# Zea mays LOC100193477 T-complex protein 1 subunit zeta [B6T8Q5]

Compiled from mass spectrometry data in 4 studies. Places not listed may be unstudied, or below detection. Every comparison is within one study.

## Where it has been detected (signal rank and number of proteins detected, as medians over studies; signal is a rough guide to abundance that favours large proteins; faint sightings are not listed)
leaf; no. 350 of 1500 (1 study)
root; no. 290 of 1000 (3 studies, 250 to 610)
root (Zea mays with Herbaspirillum seropedicae); no. 460 of 1000 (1 study)

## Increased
leaves of popcorn maize seedlings of the osmotic-sensitive inbred line 1877-3 | PEG osmotic stress vs control in sensitive line | 2.4× (n=3)